**rps17e Small ribosomal subunit protein eS17, Methanococcus maripaludis**

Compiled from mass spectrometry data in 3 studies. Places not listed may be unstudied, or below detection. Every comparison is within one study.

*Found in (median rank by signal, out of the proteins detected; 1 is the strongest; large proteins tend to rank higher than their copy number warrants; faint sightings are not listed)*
- cultured cells (Methanococcus maripaludis with Desulfovibrio vulgaris) [#190 of 3000 (1 study)]
- cultured cells [#300 of 730 (3 studies, 34 to 320)]

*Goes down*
- syntrophic coculture of Methanococcus maripaludis and Desulfovibrio vulgaris | HR2 coculture sample 1000 vs ancestral coculture | 1.9× (n=5)